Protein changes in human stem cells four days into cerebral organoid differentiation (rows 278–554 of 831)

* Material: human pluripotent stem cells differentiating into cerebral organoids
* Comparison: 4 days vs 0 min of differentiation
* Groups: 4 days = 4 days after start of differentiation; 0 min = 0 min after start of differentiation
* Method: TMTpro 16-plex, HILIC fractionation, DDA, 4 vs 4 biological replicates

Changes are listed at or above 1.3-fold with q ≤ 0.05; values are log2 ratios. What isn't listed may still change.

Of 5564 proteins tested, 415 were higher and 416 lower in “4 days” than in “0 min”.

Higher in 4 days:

| gene name | protein name | log2 ratio | replicates agreeing |
| --- | --- | --- | --- |
| MEST | Mesoderm-specific transcript homolog protein | +0.7 | 4/4 |
| AGRN | Agrin | +0.7 | 4/4 |
| GPC1 | Glypican-1 | +0.7 | 3/3 |
| DAP | Death-associated protein 1 | +0.7 | 3/3 |
| JAG1 | Protein jagged-1 | +0.7 | 3/3 |
| ZEB2 | Zinc finger E-box-binding homeobox 2 | +0.7 | 3/3 |
| CTBP1 | C-terminal-binding protein 1 | +0.7 | 4/4 |
| EIF4A2 | Eukaryotic initiation factor 4A-II | +0.7 | 4/4 |
| CD99 | CD99 antigen | +0.7 | 4/4 |
| CIBAR1 | CBY1-interacting BAR domain-containing protein 1 | +0.7 | 3/3 |
| H1-3 | Histone H1.3 | +0.7 | 4/4 |
| PCDHGA2/PCDHGA9/PCDHGC5/… | Protocadherin gamma-A2 | +0.7 | 3/3 |
| RAB8B | Ras-related protein Rab-8B | +0.7 | 4/4 |
| SH3BGRL2 | SH3 domain-binding glutamic acid-rich-like protein 2 | +0.7 | 2/2 |
| ANP32A | Acidic leucine-rich nuclear phosphoprotein 32 family member A | +0.7 | 4/4 |
| TUBA8 | Tubulin alpha-8 chain | +0.6 | 3/3 |
| MAP1B | Microtubule-associated protein 1B | +0.6 | 4/4 |
| KHDRBS2 | KH domain-containing, RNA-binding, signal transduction-associated protein 2 | +0.6 | 2/2 |
| RFX3 | Transcription factor RFX3 | +0.6 | 3/3 |
| POFUT2 | GDP-fucose protein O-fucosyltransferase 2 | +0.6 | 4/4 |
| RLF | Zinc finger protein Rlf | +0.6 | 4/4 |
| SVIL | Supervillin | +0.6 | 4/4 |
| PARVA | Alpha-parvin | +0.6 | 4/4 |
| TLE1 | Transducin-like enhancer protein 1 | +0.6 | 4/4 |
| TSPYL2 | Testis-specific Y-encoded-like protein 2 | +0.6 | 4/4 |
| RCN1 | Reticulocalbin-1 | +0.6 | 4/4 |
| MRTFB | Myocardin-related transcription factor B | +0.6 | 4/4 |
| B3GLCT | Beta-1,3-glucosyltransferase | +0.6 | 2/2 |
| USP47 | Ubiquitin carboxyl-terminal hydrolase 47 | +0.6 | 4/4 |
| SPATA13 | Spermatogenesis-associated protein 13 | +0.6 | 3/3 |
| FAM107B | Protein FAM107B | +0.6 | 4/4 |
| STMN2 | Stathmin-2 | +0.6 | 4/4 |
| ZNF219 | Zinc finger protein 219 | +0.6 | 4/4 |
| CORO1A | Coronin-1A | +0.6 | 4/4 |
| P4HA1 | Prolyl 4-hydroxylase subunit alpha-1 | +0.6 | 4/4 |
| CKAP4 | Cytoskeleton-associated protein 4 | +0.6 | 4/4 |
| PEA15 | Astrocytic phosphoprotein PEA-15 | +0.6 | 4/4 |
| FGF13 | Fibroblast growth factor 13 | +0.6 | 2/2 |
| CEMIP2 | Cell surface hyaluronidase CEMIP2 | +0.6 | 4/4 |
| ZFP91 | E3 ubiquitin-protein ligase ZFP91 | +0.6 | 3/3 |
| PALLD | Palladin | +0.6 | 4/4 |
| H1-5 | Histone H1.5 | +0.6 | 4/4 |
| NEO1 | Neogenin | +0.6 | 4/4 |
| MICAL1 | [F-actin]-monooxygenase MICAL1 | +0.6 | 4/4 |
| TRIM36 | E3 ubiquitin-protein ligase TRIM36 | +0.6 | 4/4 |
| HTATSF1 | 17S U2 SnRNP complex component HTATSF1 | +0.6 | 4/4 |
| LNPK | Endoplasmic reticulum junction formation protein lunapark | +0.6 | 4/4 |
| TEAD2 | Transcriptional enhancer factor TEF-4 | +0.6 | 4/4 |
| WDR54 | WD repeat-containing protein 54 | +0.6 | 4/4 |
| LDB1 | LIM domain-binding protein 1 | +0.6 | 3/3 |
| CDV3 | Protein CDV3 homolog | +0.6 | 4/4 |
| ARFGAP3 | ADP-ribosylation factor GTPase-activating protein 3 | +0.6 | 4/4 |
| ZNF521 | Zinc finger protein 521 | +0.6 | 4/4 |
| PCTP | Phosphatidylcholine transfer protein | +0.6 | 4/4 |
| ZNF280C | Zinc finger protein 280C | +0.6 | 4/4 |
| ARL6IP5 | PRA1 family protein 3 | +0.6 | 4/4 |
| FRYL | Protein furry homolog-like | +0.6 | 4/4 |
| SUN2 | SUN domain-containing protein 2 | +0.6 | 4/4 |
| FARP1 | FERM, ARHGEF and pleckstrin domain-containing protein 1 | +0.6 | 4/4 |
| PYGL | Glycogen phosphorylase, liver form | +0.6 | 4/4 |
| PDLIM7 | PDZ and LIM domain protein 7 | +0.6 | 4/4 |
| SLC39A10 | Zinc transporter ZIP10 | +0.6 | 4/4 |
| H3C15 | Histone H3.2 | +0.6 | 4/4 |
| SGSH | N-sulphoglucosamine sulphohydrolase | +0.6 | 4/4 |
| CRABP2 | Cellular retinoic acid-binding protein 2 | +0.6 | 4/4 |
| FHL1 | Four and a half LIM domains protein 1 | +0.6 | 4/4 |
| ZNF646 | Zinc finger protein 646 | +0.6 | 3/3 |
| PALS1 | Protein PALS1 | +0.6 | 4/4 |
| VPS36 | Vacuolar protein-sorting-associated protein 36 | +0.6 | 4/4 |
| IGF2BP2 | Insulin-like growth factor 2 mRNA-binding protein 2 | +0.6 | 4/4 |
| CA2 | Carbonic anhydrase 2 | +0.6 | 4/4 |
| H2AC25/H2AC7/H2AC4 | Histone H2A type 3 | +0.6 | 4/4 |
| CRELD1 | Protein disulfide isomerase CRELD1 | +0.6 | 4/4 |
| HDAC6 | Protein deacetylase HDAC6 | +0.6 | 4/4 |
| CBX1 | Chromobox protein homolog 1 | +0.6 | 4/4 |
| ARSB | Arylsulfatase B | +0.6 | 4/4 |
| LDHA | L-lactate dehydrogenase A chain | +0.6 | 4/4 |
| H2BC21/H2BC3/H2BC17/… | Histone H2B type 2-E | +0.6 | 4/4 |
| JAM3 | Junctional adhesion molecule C | +0.6 | 4/4 |
| TTN | Titin | +0.6 | 2/2 |
| CEP128 | Centrosomal protein of 128 kDa | +0.6 | 4/4 |
| ROBO1 | Roundabout homolog 1 | +0.6 | 4/4 |
| EML1 | Echinoderm microtubule-associated protein-like 1 | +0.6 | 4/4 |
| PDLIM5 | PDZ and LIM domain protein 5 | +0.6 | 4/4 |
| FIZ1 | Flt3-interacting zinc finger protein 1 | +0.6 | 3/3 |
| SESTD1 | SEC14 domain and spectrin repeat-containing protein 1 | +0.5 | 3/3 |
| LANCL1 | Glutathione S-transferase LANCL1 | +0.5 | 4/4 |
| UBE2L6 | Ubiquitin/ISG15-conjugating enzyme E2 L6 | +0.5 | 4/4 |
| HOOK3 | Protein Hook homolog 3 | +0.5 | 4/4 |
| ELMOD2 | ELMO domain-containing protein 2 | +0.5 | 4/4 |
| NHLRC2 | NHL repeat-containing protein 2 | +0.5 | 4/4 |
| LMNB1 | Lamin-B1 | +0.5 | 4/4 |
| CYRIB | CYFIP-related Rac1 interactor B | +0.5 | 4/4 |
| HNRNPR | Heterogeneous nuclear ribonucleoprotein R | +0.5 | 4/4 |
| SYNE2 | Nesprin-2 | +0.5 | 4/4 |
| SBNO1 | Protein strawberry notch homolog 1 | +0.5 | 4/4 |
| ACP2 | Lysosomal acid phosphatase | +0.5 | 4/4 |
| PKNOX1 | Homeobox protein PKNOX1 | +0.5 | 4/4 |
| FUT8 | Alpha-(1,6)-fucosyltransferase | +0.5 | 4/4 |
| MYCBP | c-Myc-binding protein | +0.5 | 4/4 |
| PHPT1 | 14 kDa phosphohistidine phosphatase | +0.5 | 4/4 |
| ATP2B1 | Plasma membrane calcium-transporting ATPase 1 | +0.5 | 4/4 |
| IFT81 | Intraflagellar transport protein 81 homolog | +0.5 | 4/4 |
| RALB | Ras-related protein Ral-B | +0.5 | 4/4 |
| PRXL2A | Peroxiredoxin-like 2A | +0.5 | 4/4 |
| CRMP1 | Dihydropyrimidinase-related protein 1 | +0.5 | 4/4 |
| HDGF | Hepatoma-derived growth factor | +0.5 | 4/4 |
| S100A4 | Protein S100-A4 | +0.5 | 4/4 |
| GSTM2 | Glutathione S-transferase Mu 2 | +0.5 | 4/4 |
| SMYD3 | Histone-lysine N-methyltransferase SMYD3 | +0.5 | 4/4 |
| EPB41 | Protein 4.1 | +0.5 | 4/4 |
| ANKMY2 | Ankyrin repeat and MYND domain-containing protein 2 | +0.5 | 4/4 |
| DPYSL4 | Dihydropyrimidinase-related protein 4 | +0.5 | 4/4 |
| CNOT11 | CCR4-NOT transcription complex subunit 11 | +0.5 | 2/2 |
| GBE1 | 1,4-alpha-glucan-branching enzyme | +0.5 | 4/4 |
| LMAN1 | Protein ERGIC-53 | +0.5 | 4/4 |
| PRDX2 | Peroxiredoxin-2 | +0.5 | 4/4 |
| PON2 | Serum paraoxonase/arylesterase 2 | +0.5 | 4/4 |
| TBC1D9B | TBC1 domain family member 9B | +0.5 | 2/2 |
| GLOD4 | Glyoxalase domain-containing protein 4 | +0.5 | 4/4 |
| ASRGL1 | Isoaspartyl peptidase/L-asparaginase | +0.5 | 4/4 |
| TMEFF1 | Tomoregulin-1 | +0.5 | 4/4 |
| GGA2 | ADP-ribosylation factor-binding protein GGA2 | +0.5 | 4/4 |
| MSI2 | RNA-binding protein Musashi homolog 2 | +0.5 | 4/4 |
| NUDT15 | Nucleotide triphosphate diphosphatase NUDT15 | +0.5 | 4/4 |
| HMGB2 | High mobility group protein B2 | +0.5 | 4/4 |
| CRABP1 | Cellular retinoic acid-binding protein 1 | +0.5 | 4/4 |
| TGFBR1 | TGF-beta receptor type-1 | +0.5 | 4/4 |
| C11orf54 | Ester hydrolase C11orf54 | +0.5 | 4/4 |
| STMN1 | Stathmin | +0.5 | 4/4 |
| SUMO2 | Small ubiquitin-related modifier 2 | +0.5 | 4/4 |
| AKT1 | RAC-alpha serine/threonine-protein kinase | +0.5 | 3/3 |
| TTC33 | Tetratricopeptide repeat protein 33 | +0.5 | 2/2 |
| SLC25A24 | Mitochondrial adenyl nucleotide antiporter SLC25A24 | +0.5 | 4/4 |
| HSPA13 | Heat shock 70 kDa protein 13 | +0.5 | 4/4 |
| OXSR1 | Serine/threonine-protein kinase OSR1 | +0.5 | 4/4 |
| UBTD2 | Ubiquitin domain-containing protein 2 | +0.5 | 3/3 |
| VANGL2 | Vang-like protein 2 | +0.5 | 4/4 |
| NECTIN2 | Nectin-2 | +0.5 | 4/4 |

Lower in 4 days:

| gene | protein | log2 ratio | replicates agreeing |
| --- | --- | --- | --- |
| DPPA4 | Developmental pluripotency-associated protein 4 | -0.7 | 4/4 |
| PLS1 | Plastin-1 | -0.7 | 4/4 |
| SORL1 | Sortilin-related receptor | -0.7 | 4/4 |
| IRF2BPL | Probable E3 ubiquitin-protein ligase IRF2BPL | -0.7 | 4/4 |
| SLC2A3/SLC2A14 | Solute carrier family 2, facilitated glucose transporter member 3 | -0.7 | 4/4 |
| DHCR24 | Delta(24)-sterol reductase | -0.7 | 4/4 |
| CLIC6 | Chloride intracellular channel protein 6 | -0.7 | 4/4 |
| RPL32 | Large ribosomal subunit protein eL32 | -0.7 | 4/4 |
| MALT1 | Mucosa-associated lymphoid tissue lymphoma translocation protein 1 | -0.7 | 4/4 |
| QSER1 | Glutamine and serine-rich protein 1 | -0.7 | 4/4 |
| BCOR | BCL-6 corepressor | -0.7 | 4/4 |
| CYBA | Cytochrome b-245 light chain | -0.7 | 4/4 |
| BUB1 | Mitotic checkpoint serine/threonine-protein kinase BUB1 | -0.7 | 4/4 |
| PCK2 | Phosphoenolpyruvate carboxykinase [GTP], mitochondrial | -0.7 | 4/4 |
| UCHL1 | Ubiquitin carboxyl-terminal hydrolase isozyme L1 | -0.7 | 4/4 |
| GSE1 | Genetic suppressor element 1 | -0.7 | 2/2 |
| CCDC6 | Coiled-coil domain-containing protein 6 | -0.7 | 4/4 |
| SDC4 | Syndecan-4 | -0.7 | 4/4 |
| SAMHD1 | Deoxynucleoside triphosphate triphosphohydrolase SAMHD1 | -0.7 | 4/4 |
| WDR62 | WD repeat-containing protein 62 | -0.7 | 4/4 |
| NLN | Neurolysin, mitochondrial | -0.7 | 4/4 |
| NIN | Ninein | -0.7 | 4/4 |
| RAB3D | Ras-related protein Rab-3D | -0.7 | 3/3 |
| MYO1E | Unconventional myosin-Ie | -0.7 | 4/4 |
| DDX25 | ATP-dependent RNA helicase DDX25 | -0.7 | 2/2 |
| KIF5A | Kinesin heavy chain isoform 5A | -0.7 | 2/2 |
| CDH3 | Cadherin-3 | -0.7 | 4/4 |
| HLA-C | HLA class I histocompatibility antigen, C alpha chain | -0.7 | 3/3 |
| SPINT1 | Kunitz-type protease inhibitor 1 | -0.7 | 3/3 |
| PDLIM1 | PDZ and LIM domain protein 1 | -0.7 | 4/4 |
| LMNA | Prelamin-A/C | -0.7 | 4/4 |
| PYGM | Glycogen phosphorylase, muscle form | -0.7 | 4/4 |
| HID1 | Protein HID1 | -0.7 | 2/2 |
| CRYM | Ketimine reductase mu-crystallin | -0.7 | 4/4 |
| MBLAC2 | Acyl-coenzyme A thioesterase MBLAC2 | -0.7 | 4/4 |
| LAMP1 | Lysosome-associated membrane glycoprotein 1 | -0.7 | 4/4 |
| ITM2B | Integral membrane protein 2B | -0.6 | 3/3 |
| B2M | Beta-2-microglobulin | -0.6 | 4/4 |
| ANXA3 | Annexin A3 | -0.6 | 4/4 |
| CHAC2 | Glutathione-specific gamma-glutamylcyclotransferase 2 | -0.6 | 2/2 |
| CGNL1 | Cingulin-like protein 1 | -0.6 | 4/4 |
| SLC29A1 | Equilibrative nucleoside transporter 1 | -0.6 | 4/4 |
| FABP3 | Fatty acid-binding protein, heart | -0.6 | 4/4 |
| ACADSB | Short/branched chain specific acyl-CoA dehydrogenase, mitochondrial | -0.6 | 4/4 |
| SQSTM1 | Sequestosome-1 | -0.6 | 4/4 |
| CEBPZ | CCAAT/enhancer-binding protein zeta | -0.6 | 4/4 |
| PCYT1B | Choline-phosphate cytidylyltransferase B | -0.6 | 4/4 |
| HECTD1 | E3 ubiquitin-protein ligase HECTD1 | -0.6 | 4/4 |
| BEND3 | BEN domain-containing protein 3 | -0.6 | 4/4 |
| ARHGAP11A | Rho GTPase-activating protein 11A | -0.6 | 3/3 |
| KPNA2 | Importin subunit alpha-1 | -0.6 | 4/4 |
| TAGLN2 | Transgelin-2 | -0.6 | 4/4 |
| SEC24D | Protein transport protein Sec24D | -0.6 | 4/4 |
| GOLM1 | Golgi membrane protein 1 | -0.6 | 4/4 |
| PPM1B | Protein phosphatase 1B | -0.6 | 4/4 |
| ROR1 | Inactive tyrosine-protein kinase transmembrane receptor ROR1 | -0.6 | 4/4 |
| COA7 | Cytochrome c oxidase assembly factor 7 | -0.6 | 4/4 |
| CHMP2B | Charged multivesicular body protein 2b | -0.6 | 4/4 |
| BICD1 | Protein bicaudal D homolog 1 | -0.6 | 4/4 |
| FAM83D | Protein FAM83D | -0.6 | 2/2 |
| FOXO1 | Forkhead box protein O1 | -0.6 | 3/3 |
| ANOS1 | Anosmin-1 | -0.6 | 4/4 |
| SLC25A12 | Electrogenic aspartate/glutamate antiporter SLC25A12, mitochondrial | -0.6 | 4/4 |
| UPP1 | Uridine phosphorylase 1 | -0.6 | 2/2 |
| SCARB1 | Scavenger receptor class B member 1 | -0.6 | 3/3 |
| PPIB | Peptidyl-prolyl cis-trans isomerase B | -0.6 | 4/4 |
| HMMR | Hyaluronan mediated motility receptor | -0.6 | 4/4 |
| SNRPN | Small nuclear ribonucleoprotein-associated protein N | -0.6 | 4/4 |
| TPRG1L | Tumor protein p63-regulated gene 1-like protein | -0.6 | 3/3 |
| GFPT2 | Glutamine--fructose-6-phosphate aminotransferase [isomerizing] 2 | -0.6 | 4/4 |
| SLC3A2 | Amino acid transporter heavy chain SLC3A2 | -0.6 | 4/4 |
| NCDN | Neurochondrin | -0.6 | 4/4 |
| STXBP1 | Syntaxin-binding protein 1 | -0.6 | 4/4 |
| ITM2C | Integral membrane protein 2C | -0.6 | 4/4 |
| PDIA5 | Protein disulfide-isomerase A5 | -0.6 | 4/4 |
| RPL22L1 | Ribosomal protein eL22-like | -0.6 | 4/4 |
| RAB34 | Ras-related protein Rab-34 | -0.6 | 4/4 |
| ACOX1 | Peroxisomal acyl-coenzyme A oxidase 1 | -0.6 | 4/4 |
| CHGA | Chromogranin-A | -0.6 | 3/3 |
| NLRP2 | NACHT, LRR and PYD domains-containing protein 2 | -0.6 | 4/4 |
| JARID2 | Protein Jumonji | -0.6 | 4/4 |
| CTSD | Cathepsin D | -0.6 | 4/4 |
| PRKY/PRKX | Putative serine/threonine-protein kinase PRKY | -0.6 | 3/3 |
| ZC3HAV1 | Zinc finger CCCH-type antiviral protein 1 | -0.6 | 4/4 |
| ATAD3B | ATPase family AAA domain-containing protein 3B | -0.6 | 4/4 |
| KRT8 | Keratin, type II cytoskeletal 8 | -0.6 | 4/4 |
| TOPORS | E3 ubiquitin-protein ligase Topors | -0.6 | 3/3 |
| GNAO1 | Guanine nucleotide-binding protein G(o) subunit alpha | -0.6 | 4/4 |
| CCNB1 | G2/mitotic-specific cyclin-B1 | -0.6 | 4/4 |
| SQLE | Squalene monooxygenase | -0.6 | 4/4 |
| ACAA2 | 3-ketoacyl-CoA thiolase, mitochondrial | -0.6 | 4/4 |
| TMX2 | Thioredoxin-related transmembrane protein 2 | -0.6 | 4/4 |
| AASS | Alpha-aminoadipic semialdehyde synthase, mitochondrial | -0.6 | 4/4 |
| PTPN6 | Tyrosine-protein phosphatase non-receptor type 6 | -0.6 | 4/4 |
| SLC1A5 | Neutral amino acid transporter B(0) | -0.6 | 4/4 |
| BLVRB | Flavin reductase (NADPH) | -0.5 | 4/4 |
| PROM1 | Prominin-1 | -0.5 | 4/4 |
| VAMP8 | Vesicle-associated membrane protein 8 | -0.5 | 4/4 |
| SERF2 | Small EDRK-rich factor 2 | -0.5 | 4/4 |
| PLD3 | 5'-3' exonuclease PLD3 | -0.5 | 4/4 |
| IDH3A | Isocitrate dehydrogenase [NAD] subunit alpha, mitochondrial | -0.5 | 4/4 |
| PSME1 | Proteasome activator complex subunit 1 | -0.5 | 4/4 |
| ATRAID | All-trans retinoic acid-induced differentiation factor | -0.5 | 4/4 |
| STAT3 | Signal transducer and activator of transcription 3 | -0.5 | 4/4 |
| FGFR1 | Fibroblast growth factor receptor 1 | -0.5 | 4/4 |
| TSPAN6 | Tetraspanin-6 | -0.5 | 4/4 |
| HLTF | Helicase-like transcription factor | -0.5 | 4/4 |
| USP9X | Ubiquitin carboxyl-terminal hydrolase 9X | -0.5 | 4/4 |
| FGD4 | FYVE, RhoGEF and PH domain-containing protein 4 | -0.5 | 4/4 |
| CACNA2D2 | Voltage-dependent calcium channel subunit alpha-2/delta-2 | -0.5 | 4/4 |
| CD2AP | CD2-associated protein | -0.5 | 4/4 |
| ANXA5 | Annexin A5 | -0.5 | 4/4 |
| LGALS3BP | Galectin-3-binding protein | -0.5 | 4/4 |
| IDH3B | Isocitrate dehydrogenase [NAD] subunit beta, mitochondrial | -0.5 | 4/4 |
| RRP15 | RRP15-like protein | -0.5 | 4/4 |
| RAB3A | Ras-related protein Rab-3A | -0.5 | 4/4 |
| EIF2AK2 | Interferon-induced, double-stranded RNA-activated protein kinase | -0.5 | 4/4 |
| MIS18BP1 | Mis18-binding protein 1 | -0.5 | 3/3 |
| IDH1 | Isocitrate dehydrogenase [NADP] cytoplasmic | -0.5 | 4/4 |
| EMC7 | Endoplasmic reticulum membrane protein complex subunit 7 | -0.5 | 4/4 |
| SLC12A9 | Solute carrier family 12 member 9 | -0.5 | 4/4 |
| THY1 | Thy-1 membrane glycoprotein | -0.5 | 4/4 |
| PJA2 | E3 ubiquitin-protein ligase Praja-2 | -0.5 | 4/4 |
| PLCB3 | 1-phosphatidylinositol 4,5-bisphosphate phosphodiesterase beta-3 | -0.5 | 4/4 |
| FDFT1 | Squalene synthase | -0.5 | 4/4 |
| BSG | Basigin | -0.5 | 4/4 |
| KIFBP | KIF-binding protein | -0.5 | 4/4 |
| HSPD1 | 60 kDa heat shock protein, mitochondrial | -0.5 | 4/4 |
| GCAT | 2-amino-3-ketobutyrate coenzyme A ligase, mitochondrial | -0.5 | 2/2 |
| AK4 | Adenylate kinase 4, mitochondrial | -0.5 | 4/4 |
| TSR1 | Pre-rRNA-processing protein TSR1 homolog | -0.5 | 4/4 |
| KIF1A | Kinesin-like protein KIF1A | -0.5 | 4/4 |
| TXLNG | Gamma-taxilin | -0.5 | 4/4 |
| NECTIN3 | Nectin-3 | -0.5 | 4/4 |
| VCL | Vinculin | -0.5 | 4/4 |
| FTH1 | Ferritin heavy chain | -0.5 | 4/4 |
| GCLM | Glutamate--cysteine ligase regulatory subunit | -0.5 | 4/4 |
| PHC1 | Polyhomeotic-like protein 1 | -0.5 | 3/3 |